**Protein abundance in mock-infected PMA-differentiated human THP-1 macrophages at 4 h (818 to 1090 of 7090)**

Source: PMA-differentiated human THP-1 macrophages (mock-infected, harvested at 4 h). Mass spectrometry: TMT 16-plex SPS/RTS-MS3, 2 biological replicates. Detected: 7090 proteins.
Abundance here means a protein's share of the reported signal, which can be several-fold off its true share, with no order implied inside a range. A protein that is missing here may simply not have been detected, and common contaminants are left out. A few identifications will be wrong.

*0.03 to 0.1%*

| gene name | name |
| --- | --- |
| ADSL | Adenylosuccinate lyase |
| ANP32A | Acidic leucine-rich nuclear phosphoprotein 32 family member A |
| ANXA4 | Annexin A4 |
| ARHGAP26 | Rho GTPase-activating protein 26 |
| CAPN1 | Calpain-1 catalytic subunit |
| CDC42 | Cell division control protein 42 homolog |
| CHAMP1 | Chromosome alignment-maintaining phosphoprotein 1 |
| COLGALT1 | Procollagen galactosyltransferase 1 |
| CPT1A | Carnitine O-palmitoyltransferase 1, liver isoform |
| DDX42 | ATP-dependent RNA helicase DDX42 |
| DENND3 | DENN domain-containing protein 3 |
| DOP1B | Protein DOP1B |
| FKBP5 | Peptidyl-prolyl cis-trans isomerase FKBP5 |
| GLS | Glutaminase kidney isoform, mitochondrial |
| H2AX | Histone H2AX |
| HECTD1 | E3 ubiquitin-protein ligase HECTD1 |
| HERC4 | Probable E3 ubiquitin-protein ligase HERC4 |
| HNRNPUL1 | Heterogeneous nuclear ribonucleoprotein U-like protein 1 |
| HSD17B12 | Very-long-chain 3-oxoacyl-CoA reductase |
| IDI1 | Isopentenyl-diphosphate Delta-isomerase 1 |
| IPO7 | Importin-7 |
| LETM1 | Mitochondrial proton/calcium exchanger protein |
| MON2 | Protein MON2 homolog |
| NSMAF | Protein FAN |
| PGM3 | Phosphoacetylglucosamine mutase |
| PRKCD | Protein kinase C delta type |
| PRPH | Peripherin |
| RBM26 | RNA-binding protein 26 |
| RPA1 | Replication protein A 70 kDa DNA-binding subunit |
| SERPINB8 | Serpin B8 |
| SLC3A2 | Amino acid transporter heavy chain SLC3A2 |
| SMS | Spermine synthase |
| SNTB1 | Beta-1-syntrophin |
| SORD | Sorbitol dehydrogenase |
| THRAP3 | Thyroid hormone receptor-associated protein 3 |
| TPM3 | Tropomyosin alpha-3 chain |
| TUBA4A | Tubulin alpha-4A chain |
| VPS33B | Vacuolar protein sorting-associated protein 33B |
| XPO5 | Exportin-5 |

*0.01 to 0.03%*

| gene | description |
| --- | --- |
| ACAP2 | Arf-GAP with coiled-coil, ANK repeat and PH domain-containing protein 2 |
| ACOX1 | Peroxisomal acyl-coenzyme A oxidase 1 |
| ACSL1 | Long-chain-fatty-acid--CoA ligase 1 |
| ADAM17 | Disintegrin and metalloproteinase domain-containing protein 17 |
| AGPS | Alkyldihydroxyacetonephosphate synthase, peroxisomal |
| AKAP13 | A-kinase anchor protein 13 |
| AKAP8 | A-kinase anchor protein 8 |
| AKAP8L | A-kinase anchor protein 8-like |
| AKR1B1 | Aldo-keto reductase family 1 member B1 |
| ALDH18A1 | Delta-1-pyrroline-5-carboxylate synthase |
| ANXA7 | Annexin A7 |
| AP1M1 | AP-1 complex subunit mu-1 |
| AP2A2 | AP-2 complex subunit alpha-2 |
| AP3M1 | AP-3 complex subunit mu-1 |
| APOBR | Apolipoprotein B receptor |
| ARHGAP1 | Rho GTPase-activating protein 1 |
| ARHGAP4 | Rho GTPase-activating protein 4 |
| ARHGAP45 | Rho GTPase-activating protein 45 |
| ARID1A | AT-rich interactive domain-containing protein 1A |
| ARPC1B | Actin-related protein 2/3 complex subunit 1B |
| ATM | Serine-protein kinase ATM |
| ATP13A1 | Endoplasmic reticulum transmembrane helix translocase |
| ATP2A2 | Sarcoplasmic/endoplasmic reticulum calcium ATPase 2 |
| ATP5PB | ATP synthase peripheral stalk subunit b, mitochondrial |
| ATXN2 | Ataxin-2 |
| BAIAP2 | BAR/IMD domain-containing adapter protein 2 |
| BANF1 | Barrier-to-autointegration factor |
| BAZ1A | Bromodomain adjacent to zinc finger domain protein 1A |
| BAZ1B | Tyrosine-protein kinase BAZ1B |
| BLVRA | Biliverdin reductase A |
| BOD1L1 | Biorientation of chromosomes in cell division protein 1-like 1 |
| BPNT1 | 3'(2'),5'-bisphosphate nucleotidase 1 |
| BPTF | Nucleosome-remodeling factor subunit BPTF |
| BTK | Tyrosine-protein kinase BTK |
| CAMSAP2 | Calmodulin-regulated spectrin-associated protein 2 |
| CAP2 | Adenylyl cyclase-associated protein 2 |
| CBL | E3 ubiquitin-protein ligase CBL |
| CCAR1 | Cell division cycle and apoptosis regulator protein 1 |
| CDK5RAP3 | CDK5 regulatory subunit-associated protein 3 |
| CEBPZ | CCAAT/enhancer-binding protein zeta |
| CHMP4B | Charged multivesicular body protein 4b |
| CNDP2 | Cytosolic non-specific dipeptidase |
| COG1 | Conserved oligomeric Golgi complex subunit 1 |
| COPS4 | COP9 signalosome complex subunit 4 |
| CPNE2 | Copine-2 |
| CRYBG3 | Very large A-kinase anchor protein |
| CSTF2T | Cleavage stimulation factor subunit 2 tau variant |
| CTNNA1 | Catenin alpha-1 |
| CTSB | Cathepsin B |
| CUL3 | Cullin-3 |
| CYFIP1 | Cytoplasmic FMR1-interacting protein 1 |
| CYRIB | CYFIP-related Rac1 interactor B |
| DBI | Acyl-CoA-binding protein |
| DDX41 | Probable ATP-dependent RNA helicase DDX41 |
| DEK | Protein DEK |
| DHX29 | ATP-dependent RNA helicase DHX29 |
| DHX30 | ATP-dependent RNA helicase DHX30 |
| DIDO1 | Death-inducer obliterator 1 |
| DLAT | Dihydrolipoyllysine-residue acetyltransferase component of pyruvate dehydrogenase complex, mitochondrial |
| DLST | Dihydrolipoyllysine-residue succinyltransferase component of 2-oxoglutarate dehydrogenase complex, mitochondrial |
| DNAJA2 | DnaJ homolog subfamily A member 2 |
| DNM1 | Dynamin-1 |
| DNM2 | Dynamin-2 |
| DOCK11 | Dedicator of cytokinesis protein 11 |
| DSTN | Destrin |
| DTYMK | Thymidylate kinase |
| ECH1 | Delta(3,5)-Delta(2,4)-dienoyl-CoA isomerase, mitochondrial |
| ECHS1 | Enoyl-CoA hydratase, mitochondrial |
| EIF2S3 | Eukaryotic translation initiation factor 2 subunit 3 |
| EIF3I | Eukaryotic translation initiation factor 3 subunit I |
| EIF4B | Eukaryotic translation initiation factor 4B |
| ESYT2 | Extended synaptotagmin-2 |
| EXOC7 | Exocyst complex component 7 |
| FAF1 | FAS-associated factor 1 |
| FAH | Fumarylacetoacetase |
| FUBP3 | Far upstream element-binding protein 3 |
| GBE1 | 1,4-alpha-glucan-branching enzyme |
| GBF1 | Golgi-specific brefeldin A-resistance guanine nucleotide exchange factor 1 |
| GFM1 | Elongation factor G, mitochondrial |
| GLOD4 | Glyoxalase domain-containing protein 4 |
| GLRX3 | Glutaredoxin-3 |
| GOT2 | Aspartate aminotransferase, mitochondrial |
| GRIPAP1 | GRIP1-associated protein 1 |
| H1-3 | Histone H1.3 |
| HBS1L | HBS1-like protein |
| HDAC5 | Histone deacetylase 5 |
| HEATR5B | HEAT repeat-containing protein 5B |
| HERC1 | Probable E3 ubiquitin-protein ligase HERC1 |
| HERC2 | E3 ubiquitin-protein ligase HERC2 |
| HEXB | Beta-hexosaminidase subunit beta |
| HMGB1 | High mobility group protein B1 |
| HMOX1 | Heme oxygenase 1 |
| HNRNPUL2 | Heterogeneous nuclear ribonucleoprotein U-like protein 2 |
| HSDL2 | Hydroxysteroid dehydrogenase-like protein 2 |
| IMPA1 | Inositol monophosphatase 1 |
| IPO4 | Importin-4 |
| IREB2 | Iron-responsive element-binding protein 2 |
| IST1 | IST1 homolog |
| ITGAV | Integrin alpha-V |
| ITGAX | Integrin alpha-X |
| ITPR1 | Inositol 1,4,5-trisphosphate-gated calcium channel ITPR1 |
| ITSN2 | Intersectin-2 |
| KIDINS220 | Kinase D-interacting substrate of 220 kDa |
| KIF21B | Kinesin-like protein KIF21B |
| LRPAP1 | Alpha-2-macroglobulin receptor-associated protein |
| LTN1 | E3 ubiquitin-protein ligase listerin |
| MAGEA4 | Melanoma-associated antigen 4 |
| MAP3K4 | Mitogen-activated protein kinase kinase kinase 4 |
| MCCC2 | Methylcrotonoyl-CoA carboxylase beta chain, mitochondrial |
| MCM7 | DNA replication licensing factor MCM7 |
| ME1 | NADP-dependent malic enzyme |
| ME2 | NAD-dependent malic enzyme, mitochondrial |
| MIA3 | Transport and Golgi organization protein 1 homolog |
| MNDA | Myeloid cell nuclear differentiation antigen |
| MOGS | Mannosyl-oligosaccharide glucosidase |
| MORC3 | MORC family CW-type zinc finger protein 3 |
| MOV10 | Helicase MOV-10 |
| MSH2 | DNA mismatch repair protein Msh2 |
| MTHFD2 | Bifunctional methylenetetrahydrofolate dehydrogenase/cyclohydrolase, mitochondrial |
| MYO1B | Unconventional myosin-Ib |
| NAPA | Alpha-soluble NSF attachment protein |
| NAPRT | Nicotinate phosphoribosyltransferase |
| NAXE | NAD(P)H-hydrate epimerase |
| NCAPD2 | Condensin complex subunit 1 |
| NEK9 | Serine/threonine-protein kinase Nek9 |
| NFKB1 | Nuclear factor NF-kappa-B p105 subunit |
| NOC3L | Nucleolar complex protein 3 homolog |
| NOP58 | Nucleolar protein 58 |
| NPC2 | NPC intracellular cholesterol transporter 2 |
| NUCB2 | Nucleobindin-2 |
| NUDT21 | Cleavage and polyadenylation specificity factor subunit 5 |
| NUP153 | Nuclear pore complex protein Nup153 |
| NUP155 | Nuclear pore complex protein Nup155 |
| NUP50 | Nuclear pore complex protein Nup50 |
| NUP54 | Nucleoporin p54 |
| NUP93 | Nuclear pore complex protein Nup93 |
| NUP98 | Nuclear pore complex protein Nup98-Nup96 |
| NXF1 | Nuclear RNA export factor 1 |
| OSBP | Oxysterol-binding protein 1 |
| OXR1 | Oxidation resistance protein 1 |
| P4HA1 | Prolyl 4-hydroxylase subunit alpha-1 |
| PAK3 | Serine/threonine-protein kinase PAK 3 |
| PAPSS1 | Bifunctional 3'-phosphoadenosine 5'-phosphosulfate synthase 1 |
| PARP14 | Protein mono-ADP-ribosyltransferase PARP14 |
| PARVG | Gamma-parvin |
| PC | Pyruvate carboxylase, mitochondrial |
| PCMT1 | Protein-L-isoaspartate(D-aspartate) O-methyltransferase |
| PDHB | Pyruvate dehydrogenase E1 component subunit beta, mitochondrial |
| PECAM1 | Platelet endothelial cell adhesion molecule |
| PIK3CB | Phosphatidylinositol 4,5-bisphosphate 3-kinase catalytic subunit beta isoform |
| POR | NADPH--cytochrome P450 reductase |
| POTEI | POTE ankyrin domain family member I |
| PPA1 | Inorganic pyrophosphatase |
| PPIH | Peptidyl-prolyl cis-trans isomerase H |
| PSMA3 | Proteasome subunit alpha type-3 |
| PSMA7 | Proteasome subunit alpha type-7 |
| PSMD8 | 26S proteasome non-ATPase regulatory subunit 8 |
| PSPC1 | Paraspeckle component 1 |
| PTBP1 | Polypyrimidine tract-binding protein 1 |
| PTPN1 | Tyrosine-protein phosphatase non-receptor type 1 |
| PTPN11 | Tyrosine-protein phosphatase non-receptor type 11 |
| PTPN23 | Tyrosine-protein phosphatase non-receptor type 23 |
| PUS7 | Pseudouridylate synthase 7 homolog |
| QPRT | Nicotinate-nucleotide pyrophosphorylase [carboxylating] |
| RAB14 | Ras-related protein Rab-14 |
| RABEP1 | Rab GTPase-binding effector protein 1 |
| RABGAP1L | Rab GTPase-activating protein 1-like |
| RAD23B | UV excision repair protein RAD23 homolog B |
| RAI14 | Ankycorbin |
| RB1CC1 | RB1-inducible coiled-coil protein 1 |
| RCN1 | Reticulocalbin-1 |
| RHEB | GTP-binding protein Rheb |
| RIGI | Antiviral innate immune response receptor RIG-I |
| RNASEH2B | Ribonuclease H2 subunit B |
| RPL14 | Large ribosomal subunit protein eL14 |
| RPL15 | Large ribosomal subunit protein eL15 |
| RPL18 | Large ribosomal subunit protein eL18 |
| RPL21 | Large ribosomal subunit protein eL21 |
| RPL34 | Large ribosomal subunit protein eL34 |
| RPL35A | Large ribosomal subunit protein eL33 |
| RPLP2 | Large ribosomal subunit protein P2 |
| RPS13 | Small ribosomal subunit protein uS15 |
| RPS20 | Small ribosomal subunit protein uS10 |
| RPS6 | Small ribosomal subunit protein eS6 |
| RPS7 | Small ribosomal subunit protein eS7 |
| RPS8 | Small ribosomal subunit protein eS8 |
| RTF1 | RNA polymerase-associated protein RTF1 homolog |
| SAE1 | SUMO-activating enzyme subunit 1 |
| SAMD9 | Sterile alpha motif domain-containing protein 9 |
| SARNP | SAP domain-containing ribonucleoprotein |
| SART1 | U4/U6.U5 tri-snRNP-associated protein 1 |
| SCYL2 | SCY1-like protein 2 |
| SEC22B | Vesicle-trafficking protein SEC22b |
| SEC24C | Protein transport protein Sec24C |
| SEPTIN2 | Septin-2 |
| SERPINH1 | Serpin H1 |
| SET | Protein SET |
| SETD3 | Actin-histidine N-methyltransferase |
| SFXN3 | Sideroflexin-3 |
| SIN3A | Paired amphipathic helix protein Sin3a |
| SMARCA2 | SWI/SNF-related matrix-associated actin-dependent regulator of chromatin subfamily A member 2 |
| SNX1 | Sorting nexin-1 |
| SPAG9 | C-Jun-amino-terminal kinase-interacting protein 4 |
| SQLE | Squalene monooxygenase |
| SRGAP2 | SLIT-ROBO Rho GTPase-activating protein 2 |
| SRPRB | Signal recognition particle receptor subunit beta |
| SRRM1 | Serine/arginine repetitive matrix protein 1 |
| STRAP | Serine-threonine kinase receptor-associated protein |
| SUCLA2 | Succinate--CoA ligase [ADP-forming] subunit beta, mitochondrial |
| SWAP70 | Switch-associated protein 70 |
| TAOK3 | Serine/threonine-protein kinase TAO3 |
| TBC1D15 | TBC1 domain family member 15 |
| TBC1D9B | TBC1 domain family member 9B |
| TRAP1 | Heat shock protein 75 kDa, mitochondrial |
| TRIP12 | E3 ubiquitin-protein ligase TRIP12 |
| TRMT10C | tRNA methyltransferase 10 homolog C |
| TRMT5 | tRNA (guanine(37)-N(1))-methyltransferase |
| TSG101 | Tumor susceptibility gene 101 protein |
| UBTF | Nucleolar transcription factor 1 |
| UFL1 | E3 UFM1-protein ligase 1 |
| UMPS | Uridine 5'-monophosphate synthase |
| USP14 | Ubiquitin carboxyl-terminal hydrolase 14 |
| VAPA | Vesicle-associated membrane protein-associated protein A |
| VDAC2 | Non-selective voltage-gated ion channel VDAC2 |
| VPS35L | VPS35 endosomal protein-sorting factor-like |
| VPS4B | Vacuolar protein sorting-associated protein 4B |
| WARS1 | Tryptophan--tRNA ligase, cytoplasmic |
| WASHC4 | WASH complex subunit 4 |
| WDR26 | WD repeat-containing protein 26 |
| WDR3 | WD repeat-containing protein 3 |
| XIRP1 | Xin actin-binding repeat-containing protein 1 |
| XPO7 | Exportin-7 |
| ZC3HAV1 | Zinc finger CCCH-type antiviral protein 1 |
| ZNF638 | Zinc finger protein 638 |